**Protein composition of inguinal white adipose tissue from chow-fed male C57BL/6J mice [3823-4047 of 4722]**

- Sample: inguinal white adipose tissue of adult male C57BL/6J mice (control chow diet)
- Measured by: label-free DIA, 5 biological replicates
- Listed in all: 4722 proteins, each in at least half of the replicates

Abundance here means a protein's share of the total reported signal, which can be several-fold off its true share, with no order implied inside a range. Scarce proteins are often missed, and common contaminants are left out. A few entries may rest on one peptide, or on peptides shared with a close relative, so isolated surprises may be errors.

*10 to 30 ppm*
- Adgrf5, Adhesion G protein-coupled receptor F5 [G5E8Q8]
- B3galt2, Beta-1,3-galactosyltransferase 2 [O54905]
- Bicral, BRD4-interacting chromatin-remodeling complex-associated protein-like [Q8CHH5]
- Borcs5, BLOC-1-related complex subunit 5 [Q9D920]
- Bud31, Protein BUD31 homolog [Q6PGH1]
- Ca13, Carbonic anhydrase 13 [Q9D6N1]
- Ccm2, Cerebral cavernous malformations protein 2 homolog [Q8K2Y9]
- Cdc37l1, Hsp90 co-chaperone Cdc37-like 1 [Q9CZP7]
- Cdkn2aip, CDKN2A-interacting protein [Q8BI72]
- Churc1, Protein Churchill [Q6DG52]
- Cirbp, Cold-inducible RNA-binding protein [P60824]
- Cisd3, CDGSH iron-sulfur domain-containing protein 3, mitochondrial [B1AR13]
- Coa3, Cytochrome c oxidase assembly factor 3 homolog, mitochondrial [Q9D2R6]
- Cwc22, Pre-mRNA-splicing factor CWC22 homolog [Q8C5N3]
- Dcun1d3, DCN1-like protein 3 [Q8K0V2]
- Diaph2, Protein diaphanous homolog 2 [O70566]
- Dock10, Dedicator of cytokinesis protein 10 [Q8BZN6]
- Eef1akmt1, EEF1A lysine methyltransferase 1 [Q9CY45]
- Eogt, EGF domain-specific O-linked N-acetylglucosamine transferase [Q8BYW9]
- Gdap2, Ganglioside-induced differentiation-associated protein 2 [Q9DBL2]
- Gpalpp1, GPALPP motifs-containing protein 1 [Q69ZC8]
- Hck, Tyrosine-protein kinase HCK [P08103]
- Hdac6, Protein deacetylase HDAC6 [Q9Z2V5]
- Hsd3b7, 3 beta-hydroxysteroid dehydrogenase type 7 [Q9EQC1]
- Ifit1, Antiviral innate immune response effector IFIT1 [Q64282]
- Impact, Protein IMPACT [O55091]
- Irag2, Inositol 1,4,5-triphosphate receptor associated 2 [Q60664]
- Itfg1, T-cell immunomodulatory protein [Q99KW9]
- Itgax, Integrin alpha-X [Q9QXH4]
- Itpr3, Inositol 1,4,5-trisphosphate-gated calcium channel ITPR3 [P70227]
- Kct2, Keratinocyte-associated transmembrane protein 2 [Q8K201]
- Keap1, Kelch-like ECH-associated protein 1 [Q9Z2X8]
- Kif3c/Kif3b, Kinesin-like protein KIF3C [O35066]
- Lcat, Phosphatidylcholine-sterol acyltransferase [P16301]
- Lck, Proto-oncogene tyrosine-protein kinase LCK [P06240]
- Lcp2, Lymphocyte cytosolic protein 2 [Q60787]
- Lsm12, Protein LSM12 [Q9D0R8]
- Mbnl1, Muscleblind-like protein 1 [Q9JKP5]
- Mcm3, DNA replication licensing factor MCM3 [P25206]
- Mcm4, DNA replication licensing factor MCM4 [P49717]
- Mcur1, Mitochondrial calcium uniporter regulator 1 [Q9CXD6]
- Mkrn2, E3 ubiquitin-protein ligase makorin-2 [Q9ERV1]
- Mms19, MMS19 nucleotide excision repair protein homolog [Q9D071]
- Mpdz, Multiple PDZ domain protein [Q8VBX6]
- Msh6, DNA mismatch repair protein Msh6 [P54276]
- Mtpap, Poly(A) RNA polymerase, mitochondrial [Q9D0D3]
- Mvk, Mevalonate kinase [Q9R008]
- Myl4, Myosin light chain 4 [P09541]
- Nagpa, N-acetylglucosamine-1-phosphodiester alpha-N-acetylglucosaminidase [Q8BJ48]
- Nherf2, Na(+)/H(+) exchange regulatory cofactor NHE-RF2 [Q9JHL1]
- Noc4l, Nucleolar complex protein 4 homolog [Q8BHY2]
- Nt5c3a, Cytosolic 5'-nucleotidase 3A [Q9D020]
- Nudt19, Acyl-coenzyme A diphosphatase NUDT19 [P11930]
- Nup50, Nuclear pore complex protein Nup50 [Q9JIH2]
- Nxt2/Nxt1, NTF2-related export protein 2 [Q3UNA4]
- P01630, Ig kappa chain V-II region 7S34.1
- Pdia5, Protein disulfide-isomerase A5 [Q921X9]
- Pdk3, [Pyruvate dehydrogenase (acetyl-transferring)] kinase isozyme 3, mitochondrial [Q922H2]
- Pdpk1, 3-phosphoinositide-dependent protein kinase 1 [Q9Z2A0]
- Pfdn5, Prefoldin subunit 5 [Q9WU28]
- Pfkfb2, 6-phosphofructo-2-kinase/fructose-2,6-bisphosphatase 2 [P70265]
- Pgghg, Protein-glucosylgalactosylhydroxylysine glucosidase [Q8BP56]
- Phyh, Phytanoyl-CoA dioxygenase, peroxisomal [O35386]
- Pithd1, PITH domain-containing protein 1 [Q8BWR2]
- Psme3ip1, PSME3-interacting protein [Q91WE2]
- Ptpmt1, Phosphatidylglycerophosphatase and protein-tyrosine phosphatase 1 [Q66GT5]
- Ptpre, Receptor-type tyrosine-protein phosphatase epsilon [P49446]
- Rabgef1, Rab5 GDP/GTP exchange factor [Q9JM13]
- Ralgapa2, Ral GTPase-activating protein subunit alpha-2 [A3KGS3]
- Rbpj, Recombining binding protein suppressor of hairless [P31266]
- Rilpl1, RILP-like protein 1 [Q9JJC6]
- Rps6ka5, Ribosomal protein S6 kinase alpha-5 [Q8C050]
- Sbk2, Serine/threonine-protein kinase SBK2 [P0C5K1]
- Scyl2, SCY1-like protein 2 [Q8CFE4]
- Selenoo, Protein adenylyltransferase SelO, mitochondrial [Q9DBC0]
- Selenos, Selenoprotein S [Q9BCZ4]
- Slc14a1, Urea transporter 1 [Q8VHL0]
- Snx30, Sorting nexin-30 [Q8CE50]
- Strip1, Striatin-interacting protein 1 [Q8C079]
- Tbcel, Tubulin-specific chaperone cofactor E-like protein [Q8C5W3]
- Tdrkh, Tudor and KH domain-containing protein [Q80VL1]
- Thumpd3, tRNA (guanine(6)-N(2))-methyltransferase THUMP3 [P97770]
- Trafd1, TRAF-type zinc finger domain-containing protein 1 [Q3UDK1]
- Tsc22d4, TSC22 domain family protein 4 [Q9EQN3]
- Ube2o, (E3-independent) E2 ubiquitin-conjugating enzyme UBE2O [Q6ZPJ3]
- Uros, Uroporphyrinogen-III synthase [P51163]
- Vps39, Vam6/Vps39-like protein [Q8R5L3]
- Vps41, Vacuolar protein sorting-associated protein 41 homolog [Q5KU39]

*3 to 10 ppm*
- Acaa1b, 3-ketoacyl-CoA thiolase B, peroxisomal [Q8VCH0]
- Acbd3, Golgi resident protein GCP60 [Q8BMP6]
- Adam9, Disintegrin and metalloproteinase domain-containing protein 9 [Q61072]
- Agap3, Arf-GAP with GTPase, ANK repeat and PH domain-containing protein 3 [Q8VHH5]
- Agfg2, Arf-GAP domain and FG repeat-containing protein 2 [Q80WC7]
- Ahctf1, Protein ELYS [Q8CJF7]
- Alg11, GDP-Man:Man(3)GlcNAc(2)-PP-Dol alpha-1,2-mannosyltransferase [Q3TZM9]
- Amph, Amphiphysin [Q7TQF7]
- Ankle2, Ankyrin repeat and LEM domain-containing protein 2 [Q6P1H6]
- Ankrd46, Ankyrin repeat domain-containing protein 46 [Q8BTZ5]
- Arhgef18, Rho guanine nucleotide exchange factor 18 [Q6P9R4]
- Arih2, E3 ubiquitin-protein ligase ARIH2 [Q9Z1K6]
- Armh3, Armadillo-like helical domain-containing protein 3 [Q6PD19]
- Bloc1s4, Biogenesis of lysosome-related organelles complex 1 subunit 4 [Q8VED2]
- Brat1, Integrator complex assembly factor BRAT1 [Q8C3R1]
- Calcoco1, Calcium-binding and coiled-coil domain-containing protein 1 [Q8CGU1]
- Cbx3, Chromobox protein homolog 3 [P23198]
- Ccdc51, Mitochondrial potassium channel [Q3URS9]
- Cdk16/Cdk18/Cdk17, Cyclin-dependent kinase 16 [Q04735]
- Cdkn2c, Cyclin-dependent kinase 4 inhibitor C [Q60772]
- Cend1, Cell cycle exit and neuronal differentiation protein 1 [Q9JKC6]
- Col12a1, Collagen alpha-1(XII) chain [Q60847]
- Cwf19l1, CWF19-like protein 1 [Q8CI33]
- Cyba, Cytochrome b-245 light chain [Q61462]
- Cyth4, Cytohesin-4 [Q80YW0]
- Dars2, Aspartate--tRNA ligase, mitochondrial [Q8BIP0]
- Dctn6, Dynactin subunit 6 [Q9WUB4]
- Dcxr, L-xylulose reductase [Q91X52]
- Dhrs3, Short-chain dehydrogenase/reductase 3 [O88876]
- Dnajc10, DnaJ homolog subfamily C member 10 [Q9DC23]
- Dnajc25, DnaJ homolog subfamily C member 25 [A2ALW5]
- Dnajc3, DnaJ homolog subfamily C member 3 [Q91YW3]
- Dnttip2, Deoxynucleotidyltransferase terminal-interacting protein 2 [Q8R2M2]
- Eef1e1, Eukaryotic translation elongation factor 1 epsilon-1 [Q9D1M4]
- Eif2ak2, Interferon-induced, double-stranded RNA-activated protein kinase [Q03963]
- Eif2b4, Translation initiation factor eIF2B subunit delta [Q61749]
- Enpp5, Ectonucleotide pyrophosphatase/phosphodiesterase family member 5 [Q9EQG7]
- Fcer2, Low affinity immunoglobulin epsilon Fc receptor [P20693]
- Fgf1, Fibroblast growth factor 1 [P61148]
- Fgr, Tyrosine-protein kinase Fgr [P14234]
- Fmnl2, Formin-like protein 2 [A2APV2]
- Foxo1, Forkhead box protein O1 [Q9R1E0]
- Fuom, Fucose mutarotase [Q8R2K1]
- Fut11, GDP-fucose protein O-fucosyltransferase 4 [Q8BHC9]
- Gcat, 2-amino-3-ketobutyrate coenzyme A ligase, mitochondrial [O88986]
- Gmds, GDP-mannose 4,6 dehydratase [Q8K0C9]
- Golim4, Golgi integral membrane protein 4 [Q8BXA1]
- Gpc1, Glypican-1 [Q9QZF2]
- Grk6, G protein-coupled receptor kinase 6 [O70293]
- Hdac3, Histone deacetylase 3 [O88895]
- Hdhd3, Haloacid dehalogenase-like hydrolase domain-containing protein 3 [Q9CYW4]
- Homer3, Homer protein homolog 3 [Q99JP6]
- Hpca/Ncald, Neuron-specific calcium-binding protein hippocalcin [P84075]
- Igfbp6, Insulin-like growth factor-binding protein 6 [P47880]
- Ilkap, Integrin-linked kinase-associated serine/threonine phosphatase 2C [Q8R0F6]
- Inf2, Inverted formin-2 [Q0GNC1]
- Kcnab2, Voltage-gated potassium channel subunit beta-2 [P62482]
- Kifbp, KIF-binding protein [Q6ZPU9]
- Ldlrap1, Low density lipoprotein receptor adapter protein 1 [Q8C142]
- Ly75, Lymphocyte antigen 75 [Q60767]
- Lypla2, Acyl-protein thioesterase 2 [Q9WTL7]
- Map1lc3b, Microtubule-associated protein 1 light chain 3 beta [Q9CQV6]
- Map3k7, Mitogen-activated protein kinase kinase kinase 7 [Q62073]
- Mcrip1, Mapk-regulated corepressor-interacting protein 1 [Q3UGS4]
- Meak7, MTOR-associated protein MEAK7 [Q8K0P3]
- Minpp1, Multiple inositol polyphosphate phosphatase 1 [Q9Z2L6]
- Mipep, Mitochondrial intermediate peptidase [A6H611]
- Mnat1, CDK-activating kinase assembly factor MAT1 [P51949]
- Msi2, RNA-binding protein Musashi homolog 2 [Q920Q6]
- Msrb2, Methionine-R-sulfoxide reductase B2, mitochondrial [Q78J03]
- Myot, Myotilin [Q9JIF9]
- Mzb1, Marginal zone B- and B1-cell-specific protein [Q9D8I1]
- Ncf4, Neutrophil cytosol factor 4 [P97369]
- Ndufb10, NADH dehydrogenase [ubiquinone] 1 beta subcomplex subunit 10 [Q9DCS9]
- Ndufb7, NADH dehydrogenase [ubiquinone] 1 beta subcomplex subunit 7 [Q9CR61]
- Nemf, Ribosome quality control complex subunit NEMF [Q8CCP0]
- Nosip, Nitric oxide synthase-interacting protein [Q9D6T0]
- Nudt12, NAD-capped RNA hydrolase NUDT12 [Q9DCN1]
- Nudt16l1, Tudor-interacting repair regulator protein [Q8VHN8]
- Nup43, Nucleoporin Nup43 [P59235]
- Odr4, Protein odr-4 homolog [Q4PJX1]
- Otud6b, Deubiquitinase OTUD6B [Q8K2H2]
- Parvb, Beta-parvin [Q9ES46]
- Pdgfrb, Platelet-derived growth factor receptor beta [P05622]
- Pdxp, Chronophin [P60487]
- Pip4p2, Type 2 phosphatidylinositol 4,5-bisphosphate 4-phosphatase [Q9CZX7]
- Pitpnm1, Membrane-associated phosphatidylinositol transfer protein 1 [O35954]
- Pls1, Plastin-1 [Q3V0K9]
- Ppp1r13b/Tp53bp2, Apoptosis-stimulating of p53 protein 1 [Q62415]
- Ppp2r5e/Ppp2r5b, Serine/threonine-protein phosphatase 2A 56 kDa regulatory subunit epsilon isoform [Q61151]
- Prkab1, 5'-AMP-activated protein kinase subunit beta-1 [Q9R078]
- Prkacb, cAMP-dependent protein kinase catalytic subunit beta [P68181]
- Pspc1, Paraspeckle component 1 [Q8R326]
- Ranbp10, Ran-binding protein 10 [Q6VN19]
- Rars2, Probable arginine--tRNA ligase, mitochondrial [Q3U186]
- Rassf2, Ras association domain-containing protein 2 [Q8BMS9]
- Rbm17, Splicing factor 45 [Q8JZX4]
- Rbm22, Pre-mRNA-splicing factor RBM22 [Q8BHS3]
- Rfc5, Replication factor C subunit 5 [Q9D0F6]
- Rftn1, Raftlin [Q6A0D4]
- Rgs14, Regulator of G-protein signaling 14 [P97492]
- Rhof, Rho-related GTP-binding protein RhoF [Q8BYP3]
- Rnf20, E3 ubiquitin-protein ligase BRE1A [Q5DTM8]
- Rnf31, E3 ubiquitin-protein ligase RNF31 [Q924T7]
- Rpl31, Large ribosomal subunit protein eL31 [P62900]
- Rps6ka4, Ribosomal protein S6 kinase alpha-4 [Q9Z2B9]
- Rptor, Regulatory-associated protein of mTOR [Q8K4Q0]
- Rrm1, Ribonucleoside-diphosphate reductase large subunit [P07742]
- Sell, L-selectin [P18337]
- Sema7a, Semaphorin-7A [Q9QUR8]
- Sfxn5, Sideroflexin-5 [Q925N0]
- Sh2b2, SH2B adapter protein 2 [Q9JID9]
- Sh3bgr, SH3 domain-binding glutamic acid-rich protein [Q9WUZ7]
- Shank1, SH3 and multiple ankyrin repeat domains protein 1 [D3YZU1]
- Sharpin, Sharpin [Q91WA6]
- Slc2a4, Solute carrier family 2, facilitated glucose transporter member 4 [P14142]
- Smarca2, SWI/SNF-related matrix-associated actin-dependent regulator of chromatin subfamily A member 2 [Q6DIC0]
- Smndc1, Survival of motor neuron-related-splicing factor 30 [Q8BGT7]
- Smtn, Smoothelin [Q921U8]
- Sorl1, Sortilin-related receptor [O88307]
- Spart, Spartin [Q8R1X6]
- Spcs3, Signal peptidase complex subunit 3 [Q6ZWQ7]
- Srsf10, Serine/arginine-rich splicing factor 10 [Q9R0U0]
- Tbc1d2b, TBC1 domain family member 2B [Q3U0J8]
- Tbcc, Tubulin-specific chaperone C [Q8VCN9]
- Ten1, CST complex subunit TEN1 [Q9D7K2]
- Tgfbr2, TGF-beta receptor type-2 [Q62312]
- Tm2d2, TM2 domain-containing protein 2 [Q8R0I4]
- Tmf1, TATA element modulatory factor [B9EKI3]
- Tnpo2, Transportin-2 [Q99LG2]
- Toe1, Target of EGR1 protein 1 [Q9D2E2]
- Tprg1l, Tumor protein p63-regulated gene 1-like protein [Q9DBS2]
- Ufsp2, Ufm1-specific protease 2 [Q99K23]
- Unc93b1, Protein unc-93 homolog B1 [Q8VCW4]
- Upp1, Uridine phosphorylase 1 [P52624]
- Usp19, Ubiquitin carboxyl-terminal hydrolase 19 [Q3UJD6]
- Zw10, Centromere/kinetochore protein zw10 homolog [O54692]